## Proteins of Arabidopsis thaliana seedlings after 48 h of light versus dark-grown seedlings (1 to 319 of 1276)

Arabidopsis thaliana Col-0 seedlings grown for three days in darkness were exposed to continuous white light for two days and compared with dark-harvested seedlings. Whole seedlings were analysed by label-free mass spectrometry. By this time chloroplasts are photosynthetically active and cotyledon cells are expanding.

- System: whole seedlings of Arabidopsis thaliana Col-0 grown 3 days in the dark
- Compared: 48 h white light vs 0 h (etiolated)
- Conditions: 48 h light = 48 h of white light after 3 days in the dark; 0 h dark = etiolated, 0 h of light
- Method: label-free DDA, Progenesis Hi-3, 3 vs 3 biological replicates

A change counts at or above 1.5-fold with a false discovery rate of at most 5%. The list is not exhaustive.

Of 5016 proteins tested, 830 were higher and 446 lower in “48 h light” than in “0 h dark”.

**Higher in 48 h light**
At5g38520 (AB hydrolase-1 domain-containing protein): 990x, 3/3 agree, q=0.0007; AT1G15820.1: 400x, 3/3 agree, q=8e-06; At5g50100 (Uncharacterized protein At5g50100, chloroplastic): 280x, 3/3 agree, q=0.03; HDA14 (Histone deacetylase 14, chloroplastic): 100x, 3/3 agree, q=0.03; TIR (Toll/interleukin-1 receptor-like protein): 90x, 3/3 agree, q=0.02; LHCB1.3 (Chlorophyll a-b binding protein 1, chloroplastic): 85x, 3/3 agree, q=2e-05; LHCB5 (Chlorophyll a-b binding protein CP26, chloroplastic): 73x, 3/3 agree, q=6e-05; At3g19800 (Large ribosomal RNA subunit accumulation protein YCED homolog 2, chloroplastic): 61x, 3/3 agree, q=0.05; PSAF (Photosystem I reaction center subunit III, chloroplastic): 52x, 3/3 agree, q=2e-05; UGLYAH ((S)-ureidoglycine aminohydrolase): 46x, 3/3 agree, q=0.01; PSAG (Photosystem I reaction center subunit V, chloroplastic): 45x, 3/3 agree, q=0.01; PSBQ2 (Oxygen-evolving enhancer protein 3-2, chloroplastic): 35x, 3/3 agree, q=2e-05; LHCB2.2/LHCB2.1/LHCB2.4 (Chlorophyll a-b binding protein 2.2, chloroplastic): 32x, 3/3 agree, q=8e-05; OHP2 (Light-harvesting complex-like protein OHP2, chloroplastic): 30x, 3/3 agree, q=0.001.
psbA (Photosystem II protein D1): 30x, 3/3 agree, q=0.004; At1g57770 (FAD/NAD(P)-binding oxidoreductase family protein): 29x, 3/3 agree, q=0.0003; GRXC5 (Glutaredoxin-C5, chloroplastic): 29x, 3/3 agree, q=0.02; LHCA2 (Photosystem I chlorophyll a/b-binding protein 2, chloroplastic): 28x, 3/3 agree, q=0.0008; psaD1 (Photosystem I reaction center subunit II-1, chloroplastic): 27x, 3/3 agree, q=2e-05; ADS3 (Palmitoyl-monogalactosyldiacylglycerol delta-7 desaturase, chloroplastic): 25x, 3/3 agree, q=0.03; PSAH2/PSAH1 (Photosystem I reaction center subunit VI-2, chloroplastic): 25x, 3/3 agree, q=0.003; RCA (Ribulose bisphosphate carboxylase/oxygenase activase, chloroplastic): 24x, 3/3 agree, q=8e-05; LHCA1 (Chlorophyll a-b binding protein 6, chloroplastic): 24x, 3/3 agree, q=0.0006; LHCA3 (Photosystem I chlorophyll a/b-binding protein 3-1, chloroplastic): 24x, 3/3 agree, q=8e-05; RH7 (DEAD-box ATP-dependent RNA helicase 7): 22x, 3/3 agree, q=0.001; LHCB4.1 (Chlorophyll a-b binding protein CP29.1, chloroplastic): 22x, 3/3 agree, q=0.0001; At3g61870 (Plant/protein): 22x, 3/3 agree, q=0.0001; RBCS-1B (Ribulose bisphosphate carboxylase small subunit 1B, chloroplastic): 22x, 3/3 agree, q=9e-05.
psaA (Photosystem I P700 chlorophyll a apoprotein A1): 22x, 3/3 agree, q=0.0003; BCA1 (Beta carbonic anhydrase 1, chloroplastic): 22x, 3/3 agree, q=0.0001; AT5G42660.1 (AT5g42660/MJB21_3): 22x, 3/3 agree, q=0.002; ycf4 (Photosystem I assembly protein Ycf4): 22x, 3/3 agree, q=0.003; LHCB4.2 (Chlorophyll a-b binding protein CP29.2, chloroplastic): 21x, 3/3 agree, q=8e-05; rbcL (Ribulose bisphosphate carboxylase large chain): 21x, 3/3 agree, q=2e-05; At3g59040 (Pentatricopeptide repeat-containing protein At3g59040): 20x, 3/3 agree, q=0.0008; atpA (ATP synthase subunit alpha, chloroplastic): 20x, 3/3 agree, q=4e-05; RBCS-1A (Ribulose bisphosphate carboxylase small subunit 1A, chloroplastic): 19x, 3/3 agree, q=9e-05; psbE (Cytochrome b559 subunit alpha): 19x, 3/3 agree, q=0.0003; psbB (Photosystem II CP47 reaction center protein): 18x, 3/3 agree, q=0.0001; CRR42 (Protein CHLORORESPIRATORY REDUCTION 42, chloroplastic): 18x, 3/3 agree, q=0.0002; PTAC16 (Protein PLASTID TRANSCRIPTIONALLY ACTIVE 16, chloroplastic): 17x, 3/3 agree, q=4e-05; EXPB3 (Expansin-B3): 17x, 3/3 agree, q=0.02.
ndhM (NAD(P)H-quinone oxidoreductase subunit M, chloroplastic): 17x, 3/3 agree, q=0.0001; At1g33700 (Non-lysosomal glucosylceramidase): 17x, 3/3 agree, q=0.005; RBCS-2B (Ribulose bisphosphate carboxylase small subunit 2B, chloroplastic): 16x, 3/3 agree, q=0.0002; At3g53470 (2,3-bisphosphoglycerate-independent phosphoglycerate mutase): 16x, 3/3 agree, q=0.004; PSBO2 (Oxygen-evolving enhancer protein 1-2, chloroplastic): 16x, 3/3 agree, q=0.0001; TIC62 (Protein TIC 62, chloroplastic): 16x, 3/3 agree, q=0.0001; AT2G34430.1: 16x, 3/3 agree, q=0.0007; CSP41B (Chloroplast stem-loop binding protein of 41 kDa b, chloroplastic): 15x, 3/3 agree, q=0.0001; PSBO1 (Oxygen-evolving enhancer protein 1-1, chloroplastic): 15x, 3/3 agree, q=9e-05; atpB (ATP synthase subunit beta, chloroplastic): 15x, 3/3 agree, q=9e-05; RP1 (Pyruvate, phosphate dikinase regulatory protein 1, chloroplastic): 15x, 3/3 agree, q=0.002; UGT88A1 (UDP-glycosyltransferase 88A1): 15x, 3/3 agree, q=0.004; PSAL (Photosystem I reaction center subunit XI, chloroplastic): 15x, 3/3 agree, q=8e-05; PSBP1 (Oxygen-evolving enhancer protein 2-1, chloroplastic): 15x, 3/3 agree, q=9e-05.
PSAE1 (Photosystem I reaction center subunit IV A, chloroplastic): 15x, 3/3 agree, q=8e-05; LCY1 (Lycopene beta cyclase, chloroplastic): 14x, 3/3 agree, q=0.007; SLP1 (Shewanella-like protein phosphatase 1): 14x, 3/3 agree, q=0.04; CTPA1 (Carboxyl-terminal-processing peptidase 1, chloroplastic): 14x, 3/3 agree, q=0.0008; NUDT15 (Nudix hydrolase 15, mitochondrial): 14x, 3/3 agree, q=0.03; CP12-2 (Calvin cycle protein CP12-2, chloroplastic): 14x, 3/3 agree, q=0.002; ATPC1 (ATP synthase gamma chain 1, chloroplastic): 14x, 3/3 agree, q=9e-05; PSBR (Photosystem II 10 kDa polypeptide, chloroplastic): 14x, 3/3 agree, q=0.0002; AGT1 (Serine--glyoxylate aminotransferase): 13x, 3/3 agree, q=0.0002; At5g08650 (Translation factor GUF1 homolog, chloroplastic): 13x, 3/3 agree, q=0.005; psbH (Photosystem II reaction center protein H): 13x, 3/3 agree, q=0.0001; psbC (Photosystem II CP43 reaction center protein): 13x, 3/3 agree, q=0.0002; CURT1B (Protein CURVATURE THYLAKOID 1B, chloroplastic): 13x, 3/3 agree, q=0.006; SVR3 (Putative elongation factor TypA-like SVR3, chloroplastic): 13x, 3/3 agree, q=9e-05.
GSTU1 (Glutathione S-transferase U1): 13x, 3/3 agree, q=0.002; At1g58025 (DNA-binding bromodomain-containing protein): 12x, 3/3 agree, q=0.005; MIND1 (Septum site-determining protein minD homolog, chloroplastic): 12x, 3/3 agree, q=0.03; psbL (Photosystem II reaction center protein L): 12x, 3/3 agree, q=0.04; CYP97B3 (Cytochrome P450 97B3, chloroplastic): 12x, 3/3 agree, q=0.03; ZEP (Zeaxanthin epoxidase, chloroplastic): 12x, 3/3 agree, q=0.001; At5g47190 (Large ribosomal subunit protein bL19cy): 12x, 3/3 agree, q=0.0008; EREL1 (PX domain-containing protein EREL1): 11x, 3/3 agree, q=0.0005; TNO1 (Trans-Golgi network-localized SYP41-interacting protein 1): 11x, 3/3 agree, q=0.004; NEET (CDGSH iron-sulfur domain-containing protein NEET): 11x, 3/3 agree, q=0.0004; At2g37240 (Thioredoxin-like protein AAED1, chloroplastic): 11x, 3/3 agree, q=0.01; At1g32060 (Phosphoribulokinase, chloroplastic): 11x, 3/3 agree, q=8e-05; GAPA2 (Glyceraldehyde-3-phosphate dehydrogenase GAPA2, chloroplastic): 11x, 3/3 agree, q=6e-05; KAT5 (3-ketoacyl-CoA thiolase 5, peroxisomal): 11x, 3/3 agree, q=0.0003.
PNSB5 (Photosynthetic NDH subunit of subcomplex B 5, chloroplastic): 11x, 3/3 agree, q=0.0001; ndhH (NAD(P)H-quinone oxidoreductase subunit H, chloroplastic): 11x, 3/3 agree, q=0.02; PMI1 (Protein PLASTID MOVEMENT IMPAIRED 1): 11x, 3/3 agree, q=0.0002; At3g55800 (Sedoheptulose-1,7-bisphosphatase, chloroplastic): 11x, 3/3 agree, q=8e-05; ABCF5/ABCF2 (ABC transporter F family member 5): 11x, 3/3 agree, q=0.005; At1g64880 (S5 DRBM domain-containing protein): 11x, 3/3 agree, q=0.04; AT2G23670.1: 11x, 3/3 agree, q=0.0002; rps7-A (Small ribosomal subunit protein uS7cz/uS7cy): 11x, 3/3 agree, q=0.0007; rpl16 (Large ribosomal subunit protein uL16c): 11x, 3/3 agree, q=8e-05; FLS1 (Flavonol synthase/flavanone 3-hydroxylase): 11x, 3/3 agree, q=0.0002; PSBS (Photosystem II 22 kDa protein, chloroplastic): 11x, 3/3 agree, q=8e-05; EMB2247 (Valine--tRNA ligase, chloroplastic/mitochondrial 2): 11x, 3/3 agree, q=0.0003; GAPA1 (Glyceraldehyde-3-phosphate dehydrogenase GAPA1, chloroplastic): 11x, 3/3 agree, q=6e-05; AOC1 (Allene oxide cyclase 1, chloroplastic): 10x, 3/3 agree, q=0.03.
At1g18060 (Uncharacterized protein): 10x, 3/3 agree, q=0.02; At2g34050 (ATP synthase mitochondrial F1 complex assembly factor 1): 10x, 3/3 agree, q=0.0002; psbD (Photosystem II D2 protein): 10x, 3/3 agree, q=6e-05; CHLM (Magnesium protoporphyrin IX methyltransferase, chloroplastic): 10x, 3/3 agree, q=8e-05; BGLU18 (Beta-D-glucopyranosyl abscisate beta-glucosidase): 10x, 3/3 agree, q=0.005; At4g24130 ((thale cress) hypothetical protein): 10x, 3/3 agree, q=0.01; THA2 (Probable low-specificity L-threonine aldolase 2): 10x, 3/3 agree, q=0.02; MRL1 (Pentatricopeptide repeat-containing protein MRL1, chloroplastic): 10x, 3/3 agree, q=0.001; ACO1 (Aconitate hydratase 1): 10x, 3/3 agree, q=0.001; A3G2XYLT (Anthocyanidin 3-O-glucoside 2'''-O-xylosyltransferase): 10x, 3/3 agree, q=0.03; CDSP32 (Thioredoxin-like protein CDSP32, chloroplastic): 9.9x, 3/3 agree, q=0.003; FBA1 (Fructose-bisphosphate aldolase 1, chloroplastic): 9.9x, 3/3 agree, q=9e-05; BCA2 (Beta carbonic anhydrase 2, chloroplastic): 9.9x, 3/3 agree, q=0.0002; ACA1 (Alpha carbonic anhydrase 1, chloroplastic): 9.8x, 3/3 agree, q=0.01.
AOC2 (Allene oxide cyclase 2, chloroplastic): 9.7x, 3/3 agree, q=0.04; At2g16940 (At2g16940): 9.7x, 3/3 agree, q=0.006; At2g21960 (Expressed protein): 9.7x, 3/3 agree, q=0.007; At1g04350 (1-aminocyclopropane-1-carboxylate oxidase homolog 6): 9.6x, 3/3 agree, q=0.04; CYP71B6 (Cytochrome P450 71B6): 9.5x, 3/3 agree, q=0.04; At3g04650 (AT3g04650/F7O18_13): 9.5x, 3/3 agree, q=0.005; LHCB3 (Chlorophyll a-b binding protein 3, chloroplastic): 9.4x, 3/3 agree, q=0.001; rpl2-A (Large ribosomal subunit protein uL2cz/uL2cy): 9.3x, 3/3 agree, q=0.0002; HEMA1/HEMA3 (Glutamyl-tRNA reductase 1, chloroplastic): 9.3x, 3/3 agree, q=0.002; FBA2 (Fructose-bisphosphate aldolase 2, chloroplastic): 9.1x, 3/3 agree, q=9e-05; DVR (Divinyl chlorophyllide a 8-vinyl-reductase, chloroplastic): 9.1x, 3/3 agree, q=0.0008; F3H (Naringenin,2-oxoglutarate 3-dioxygenase): 9x, 3/3 agree, q=0.005; At2g47710 (Adenine nucleotide alpha hydrolases-like superfamily protein): 8.9x, 3/3 agree, q=0.04; XTH6 (Probable xyloglucan endotransglucosylase/hydrolase protein 6): 8.8x, 3/3 agree, q=0.01.
DXS (1-deoxy-D-xylulose-5-phosphate synthase, chloroplastic): 8.8x, 3/3 agree, q=0.0008; petC (Cytochrome b6-f complex iron-sulfur subunit, chloroplastic): 8.8x, 3/3 agree, q=0.0007; At1g73110 (Ribulose bisphosphate carboxylase/oxygenase activase, chloroplastic): 8.8x, 3/3 agree, q=0.0002; FTSH2 (ATP-dependent zinc metalloprotease FTSH 2, chloroplastic): 8.7x, 3/3 agree, q=8e-05; At3g47070 (Uncharacterized protein At3g47070): 8.7x, 3/3 agree, q=9e-05; At1g13930 (Nodulin-related protein 2): 8.7x, 3/3 agree, q=0.0008; petB (Cytochrome b6): 8.6x, 3/3 agree, q=9e-05; STR9 (Rhodanese-like domain-containing protein 9, chloroplastic): 8.6x, 3/3 agree, q=0.0002; At3g50270 (HXXXD-type acyl-transferase family protein): 8.6x, 3/3 agree, q=0.001; ndhK (NAD(P)H-quinone oxidoreductase subunit K, chloroplastic): 8.6x, 3/3 agree, q=0.002; HCF136 (Photosystem II stability/assembly factor HCF136, chloroplastic): 8.6x, 3/3 agree, q=0.0002; SECA1 (Protein translocase subunit SECA1, chloroplastic): 8.6x, 3/3 agree, q=0.0001; CPEFG (Elongation factor G, chloroplastic): 8.6x, 3/3 agree, q=0.0004; At3g24190 (AT3g24190/MUJ8_17): 8.5x, 3/3 agree, q=0.002.
rps8 (Small ribosomal subunit protein uS8c): 8.5x, 3/3 agree, q=0.0001; SRK2I (Serine/threonine-protein kinase SRK2I): 8.5x, 3/3 agree, q=0.03; atpF (ATP synthase subunit b, chloroplastic): 8.4x, 3/3 agree, q=0.003; CFBP1 (Fructose-1,6-bisphosphatase 1, chloroplastic): 8.1x, 3/3 agree, q=0.0004; PER16 (Peroxidase 16): 8.1x, 3/3 agree, q=8e-05; At3g25820 (AT3G25820 protein): 8x, 3/3 agree, q=0.02; At2g05310 (Transmembrane protein): 8x, 3/3 agree, q=0.005; GAPB (Glyceraldehyde-3-phosphate dehydrogenase GAPB, chloroplastic): 8x, 3/3 agree, q=8e-05; At1g22660 (Polynucleotide adenylyltransferase family protein): 7.9x, 3/3 agree, q=0.007; At2g44760 (Dihydroorotate dehydrogenase (DUF3598)): 7.8x, 3/3 agree, q=0.003; AT5G36700.1: 7.8x, 3/3 agree, q=9e-05; SPP (Stromal processing peptidase, chloroplastic): 7.8x, 3/3 agree, q=0.0008; GGAT1 (Glutamate--glyoxylate aminotransferase 1): 7.7x, 3/3 agree, q=0.0003; GGAT2 (Glutamate--glyoxylate aminotransferase 2): 7.7x, 3/3 agree, q=0.0005.
DEGP5 (Protease Do-like 5, chloroplastic): 7.7x, 3/3 agree, q=0.001; GLO1 (Glycolate oxidase 1): 7.7x, 3/3 agree, q=0.0001; MORF9 (Multiple organellar RNA editing factor 9, chloroplastic): 7.7x, 3/3 agree, q=0.03; FHY1 (Flavin mononucleotide hydrolase 1, chloroplatic): 7.6x, 3/3 agree, q=0.01; rpoC2 (DNA-directed RNA polymerase subunit beta''): 7.6x, 3/3 agree, q=0.005; RPL13 (Large ribosomal subunit protein uL13c): 7.6x, 3/3 agree, q=0.005.

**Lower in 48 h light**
LTP2 (Non-specific lipid-transfer protein 2): 470x, 2/2 agree, q=0.008; At1g14450 (NADH dehydrogenase [ubiquinone] 1 beta subcomplex subunit 3-B): 240x, 2/2 agree, q=0.03; ARS1 (Protein ABA AND ROS SENSITIVE 1): 160x, 3/3 agree, q=0.03; At5g22140 (FAD/NAD(P)-binding oxidoreductase family protein): 74x, 3/3 agree, q=0.05; UGE2/UGE5 (UDP-glucose 4-epimerase 2): 53x, 3/3 agree, q=0.04; At1g65090 (Nucleolin): 44x, 3/3 agree, q=0.0007; TIP3-2/TIP3-1 (Probable aquaporin TIP3-2): 31x, 3/3 agree, q=0.01; PORA (Protochlorophyllide reductase A, chloroplastic): 23x, 3/3 agree, q=6e-05; At1g56440 (TPR5): 18x, 3/3 agree, q=0.02; AIG2LA (AIG2-like protein A): 18x, 3/3 agree, q=0.0009; MIOX2 (Inositol oxygenase 2): 18x, 3/3 agree, q=0.004; APY3 (Probable apyrase 3): 17x, 2/2 agree, q=0.02; MSRB9 (Peptide methionine sulfoxide reductase B9): 15x, 3/3 agree, q=0.0001; At1g70820 (phosphoglucomutase (alpha-D-glucose-1,6-bisphosphate-dependent)): 15x, 3/3 agree, q=0.0005.
OL2 (Oleosin 20.3 kDa): 15x, 3/3 agree, q=0.004; FAR1 (Fatty acyl-CoA reductase 1): 13x, 3/3 agree, q=0.001; GPX3 (Probable glutathione peroxidase 3, mitochondrial): 12x, 3/3 agree, q=0.004; ATS3 (Embryo-specific protein ATS3): 12x, 3/3 agree, q=0.0002; GAT1_2.1 (Putative glutamine amidotransferase GAT1_2.1): 12x, 3/3 agree, q=0.02; THAL (Protein THALLO): 11x, 3/3 agree, q=0.02; At5g44440 (Berberine bridge enzyme-like 28): 11x, 3/3 agree, q=0.004; At1g73120 (At1g73120): 10x, 3/3 agree, q=0.003; OBAP1B (Oil body-associated protein 1B): 9.9x, 3/3 agree, q=0.02; CRY2 (Cryptochrome-2): 9.4x, 3/3 agree, q=0.0009; At5g13260 (Coiled-coil domain-containing protein SCD2): 9.1x, 3/3 agree, q=0.0005; At4g25140 (Oleosin 18.5 kDa): 9x, 3/3 agree, q=0.03; DRM1 (Dormancy-associated protein 1): 9x, 3/3 agree, q=0.0002; ACT2 (Actin-2): 9x, 3/3 agree, q=0.03.
BDX (Protein BIIDXI): 8.8x, 3/3 agree, q=0.02; MGL (Methionine gamma-lyase): 7.8x, 3/3 agree, q=0.004; XI-2/XI-B/XI-H (Myosin-6): 7.7x, 3/3 agree, q=0.04; SMP1 (SEED MATURATION PROTEIN 1): 7.3x, 3/3 agree, q=0.003; PDIL5-4 (Protein disulfide-isomerase 5-4): 7.2x, 3/3 agree, q=0.02; At1g69526 (S-adenosyl-L-methionine-dependent methyltransferases superfamily protein): 6.7x, 3/3 agree, q=0.01; At2g25890 (Oleosin): 6.6x, 3/3 agree, q=0.01; AT4G23820.1: 6.4x, 3/3 agree, q=0.006; NFYB1 (Nuclear transcription factor Y subunit B-1): 6.4x, 3/3 agree, q=0.05; VHA-c''2/VHA-c''1 (V-type proton ATPase subunit c''2): 6.4x, 3/3 agree, q=0.02; AT1G11600.1: 6.4x, 3/3 agree, q=0.04; ECP63 (Late embryogenesis abundant protein ECP63): 6.3x, 3/3 agree, q=0.003; PMEI7 (Pectinesterase inhibitor 7): 6.3x, 3/3 agree, q=0.02; At3g02480 (Stress-induced protein KIN2-like): 6.2x, 3/3 agree, q=0.003.
At1g04290 ((thale cress) hypothetical protein): 6.2x, 3/3 agree, q=0.02; OFUT15/OFUT2 (O-fucosyltransferase 15): 6.1x, 3/3 agree, q=0.04; At5g44310 (Late embryogenesis abundant protein (LEA) family protein): 5.9x, 3/3 agree, q=0.05; At1g77710 (Ubiquitin-fold modifier 1): 5.9x, 3/3 agree, q=0.02; CEL1 (Endoglucanase 8): 5.9x, 3/3 agree, q=0.003; TOR1 (Microtubule-associated protein TORTIFOLIA1): 5.7x, 3/3 agree, q=0.03; AT3G08670.1: 5.7x, 3/3 agree, q=0.03; HSP17.7 (17.7 kDa class II heat shock protein): 5.7x, 3/3 agree, q=0.002; PER1 (1-Cys peroxiredoxin PER1): 5.6x, 3/3 agree, q=0.0003; At1g77330 (1-aminocyclopropane-1-carboxylate oxidase 5): 5.5x, 3/3 agree, q=0.0002; ABCB19 (ABC transporter B family member 19): 5.3x, 3/3 agree, q=0.001; AT1G06850.1: 5.2x, 3/3 agree, q=0.03; LEA29 (Late embryogenesis abundant protein 29): 5.1x, 3/3 agree, q=0.0001; LEA (Probable dehydrin LEA): 5.1x, 3/3 agree, q=0.0001.
At3g01570 (Oleosin 5): 5.1x, 3/3 agree, q=0.003; NPF6.3 (Protein NRT1/ PTR FAMILY 6.3): 5.1x, 3/3 agree, q=0.0006; GNL1 (ARF guanine-nucleotide exchange factor GNL1): 5x, 3/3 agree, q=0.04; LEA7 (Late embryogenesis abundant protein 7): 5x, 3/3 agree, q=0.004; PLP3 (Patatin-like protein 3): 5x, 3/3 agree, q=0.03; EM6 (Em-like protein GEA6): 4.9x, 3/3 agree, q=0.04; ICL (Isocitrate lyase): 4.7x, 3/3 agree, q=0.001; At1g03920 (non-specific serine/threonine protein kinase): 4.6x, 3/3 agree, q=0.03; At2g25770 (Polyketide cyclase/dehydrase and lipid transport superfamily protein): 4.5x, 3/3 agree, q=0.01; At2g25800 ((thale cress) hypothetical protein): 4.4x, 3/3 agree, q=0.05; At2g23110 (At2g23110): 4.4x, 3/3 agree, q=0.002; CRC (12S seed storage protein CRC): 4.3x, 3/3 agree, q=0.04; PATL5 (Patellin-5): 4.3x, 3/3 agree, q=0.003; At3g48460 (GDSL esterase/lipase At3g48460): 4.3x, 3/3 agree, q=0.0007.
At5g66780 ((thale cress) hypothetical protein): 4.2x, 3/3 agree, q=0.0008; At5g01670 (At5g01670): 4.1x, 3/3 agree, q=0.003; RDL3 (Probable cysteine protease RDL3): 4x, 3/3 agree, q=0.004; At3g17520 (Late embryogenesis abundant protein (LEA) family protein): 4x, 3/3 agree, q=0.004; At5g10740 (Probable protein phosphatase 2C 69): 3.9x, 3/3 agree, q=0.04; ASMT (Acetylserotonin O-methyltransferase): 3.9x, 3/3 agree, q=0.03; SCYL2B/SCYL2A (SCY1-like protein 2 B): 3.9x, 3/3 agree, q=0.03; At2g23120 (Expressed protein): 3.9x, 3/3 agree, q=0.04; At4g12770 (Auxilin-related protein 2): 3.8x, 3/3 agree, q=0.002; At4g23560 (Endoglucanase 20): 3.8x, 3/3 agree, q=0.01; ANN3 (Annexin D3): 3.8x, 3/3 agree, q=0.008; At1g54860 ((thale cress) hypothetical protein): 3.8x, 3/3 agree, q=0.05; NRPB6A (DNA-directed RNA polymerases II, IV and V subunit 6A): 3.7x, 3/3 agree, q=0.02; CSLD3 (Cellulose synthase-like protein D3): 3.7x, 3/3 agree, q=0.03.
At1g23170 (Uncharacterized protein): 3.7x, 3/3 agree, q=0.05; CLPP2 (ATP-dependent Clp protease proteolytic subunit 2, mitochondrial): 3.7x, 3/3 agree, q=0.02; At1g47980 (Desiccation-like protein): 3.7x, 3/3 agree, q=0.05; At3g15280 ((thale cress) hypothetical protein): 3.7x, 3/3 agree, q=0.001; LCAT3 (Phospholipase A(1) LCAT3): 3.6x, 3/3 agree, q=0.02; At4g22690 (Putative cytochrome P450 protein): 3.6x, 3/3 agree, q=0.01; XBAT35 (Putative E3 ubiquitin-protein ligase XBAT35): 3.6x, 3/3 agree, q=0.0007; At5g01210 (AT5g01210/F7J8_190): 3.6x, 3/3 agree, q=0.02; TIK (TIR domain-containing protein): 3.6x, 3/3 agree, q=0.02; At4g08520 (Coatomer subunit zeta-3): 3.6x, 3/3 agree, q=0.005; CML43 (Probable calcium-binding protein CML43): 3.6x, 3/3 agree, q=0.003; GIP1L (GBF-interacting protein 1-like): 3.6x, 3/3 agree, q=0.009; MFT (Protein MOTHER of FT and TFL1): 3.5x, 3/3 agree, q=0.007; KIN7C/KIN7L (Kinesin-like protein KIN-7C, mitochondrial): 3.5x, 3/3 agree, q=0.05.
At4g36700 (Vicilin-like seed storage protein At4g36700): 3.5x, 3/3 agree, q=0.002; At1g61100 (Disease resistance protein (TIR class)): 3.5x, 3/3 agree, q=0.03; AGD6 (Probable ADP-ribosylation factor GTPase-activating protein AGD6): 3.5x, 3/3 agree, q=0.02; TUBB1 (Tubulin beta-1 chain): 3.5x, 3/3 agree, q=0.002; At3g57320 (Threonine-tRNA ligase 2): 3.5x, 3/3 agree, q=0.03; GRH1 (GRR1-like protein 1): 3.4x, 3/3 agree, q=0.002; CML24 (Calcium-binding protein CML24): 3.4x, 3/3 agree, q=0.004; At4g10050 (Protein phosphatase methylesterase 1): 3.4x, 3/3 agree, q=0.02; AUXI1 (Auxilin-related protein 1): 3.4x, 3/3 agree, q=0.001; PME44 (Probable pectinesterase/pectinesterase inhibitor 44): 3.4x, 3/3 agree, q=0.02; AGD7 (ADP-ribosylation factor GTPase-activating protein AGD7): 3.4x, 3/3 agree, q=0.01; At5g40420 (Oleosin 21.2 kDa): 3.4x, 3/3 agree, q=0.03; At3g61490 (Pectin lyase-like superfamily protein): 3.4x, 3/3 agree, q=0.006; ERD15 (Protein EARLY RESPONSIVE TO DEHYDRATION 15): 3.3x, 3/3 agree, q=0.003.
PLDGAMMA3/PLDGAMMA1 (Phospholipase D gamma 3): 3.3x, 3/3 agree, q=0.01; PIP1-5/PIP2-5 (Probable aquaporin PIP1-5): 3.3x, 3/3 agree, q=0.005; RABA3 (Ras-related protein RABA3): 3.3x, 3/3 agree, q=0.04; GMD1 (GDP-mannose 4,6 dehydratase 1): 3.3x, 3/3 agree, q=0.004; THE1 (Receptor-like protein kinase THESEUS 1): 3.3x, 3/3 agree, q=0.03; At1g77840 (Probable eukaryotic translation initiation factor 5-2): 3.3x, 3/3 agree, q=0.05; At2g21820 (At2g21820): 3.3x, 3/3 agree, q=0.002; ChlADR1 (NADPH-dependent aldehyde reductase 1, chloroplastic): 3.3x, 3/3 agree, q=0.005; At3g01930 (Major facilitator superfamily protein): 3.3x, 3/3 agree, q=0.01; At4g11040 (Probable protein phosphatase 2C 54): 3.3x, 3/3 agree, q=0.02; At3g53040 (Late embryogenesis abundant protein At3g53040): 3.3x, 3/3 agree, q=0.007; At4g25580 (CAP160 protein): 3.3x, 3/3 agree, q=0.01; RTNLB8 (Reticulon-like protein B8): 3.2x, 3/3 agree, q=0.02; At4g27530 ((thale cress) hypothetical protein): 3.2x, 3/3 agree, q=0.008.
ZHD4 (Zinc-finger homeodomain protein 4): 3.2x, 3/3 agree, q=0.02; At1g29090 (Uncharacterized protein): 3.2x, 3/3 agree, q=0.004; FPP4 (Filament-like plant protein 4): 3.2x, 3/3 agree, q=0.01; At1g02700 ((thale cress) hypothetical protein): 3.2x, 3/3 agree, q=0.001; UGD4 (UDP-glucose 6-dehydrogenase 4): 3.2x, 3/3 agree, q=0.0009; At4g33640 (Costars family protein At4g33640): 3.2x, 3/3 agree, q=0.002; PTI13 (PTI1-like tyrosine-protein kinase 3): 3.2x, 3/3 agree, q=0.005; At3g13060 (YTH domain-containing family protein): 3.1x, 3/3 agree, q=0.03; IPUT1 (Inositol phosphorylceramide glucuronosyltransferase 1): 3.1x, 3/3 agree, q=0.02; SQS1 (Squalene synthase 1): 3.1x, 3/3 agree, q=0.02; EXO (Protein EXORDIUM): 3.1x, 3/3 agree, q=0.02; At3g10020 (Plant/protein): 3.1x, 3/3 agree, q=0.008; At2g38580 (Mitochondrial ATP synthase D chain-related protein): 3.1x, 3/3 agree, q=0.02; At1g14950 ((thale cress) hypothetical protein): 3.1x, 3/3 agree, q=0.004.
ACCT2 (Acetyl-CoA acetyltransferase 2): 3x, 3/3 agree, q=0.01; PHOT1 (Phototropin-1): 3x, 3/3 agree, q=0.002; APG (GDSL esterase/lipase APG): 3x, 3/3 agree, q=0.02; At1g07645 (DSI-1VOC): 3x, 3/3 agree, q=0.0007; DRT100 (DNA damage-repair/toleration protein DRT100): 3x, 3/3 agree, q=0.0006; UXT3 (UDP-xylose transporter 3): 3x, 3/3 agree, q=0.02; At4g33740 (Myb-like protein X): 3x, 3/3 agree, q=0.009; EML3 (Protein EMSY-LIKE 3): 3x, 3/3 agree, q=0.03; CYP51G1 (Sterol 14-demethylase): 2.9x, 3/3 agree, q=0.03; At4g18070 (AT4G18070 protein): 2.9x, 3/3 agree, q=0.04; CCaP2 (Cytosolic calcium-binding protein 2): 2.9x, 3/3 agree, q=0.03; EXLA2 (Expansin-like A2): 2.9x, 3/3 agree, q=0.03; At1g04660 (Uncharacterized protein): 2.9x, 3/3 agree, q=0.02; RAF24 (RAF-like serine/threonine-protein kinase 24): 2.9x, 3/3 agree, q=0.04.
IQD31 (Protein IQ-DOMAIN 31): 2.9x, 3/3 agree, q=0.03; RZ1A (Glycine-rich RNA-binding protein RZ1A): 2.9x, 3/3 agree, q=0.04; At2g42560 (Seed maturation protein): 2.9x, 3/3 agree, q=0.01; At5g45670 (GDSL esterase/lipase At5g45670): 2.9x, 3/3 agree, q=0.003; At1g32160 (At1g32160/F3C3_6): 2.9x, 3/3 agree, q=0.001.

Subunits and antenna proteins of both photosystems and the chlorophyll-binding assembly factor OHP2 rise strongly, while oil-body proteins (oleosins and OBAP1B), lipid-transfer protein LTP2 and the embryo protein ATS3 fall as seed reserves are used up. Amounts are relative to total protein, so the massive accumulation of chloroplast proteins lowers the apparent level of proteins of other compartments, which may contribute to decreases such as that of actin-2.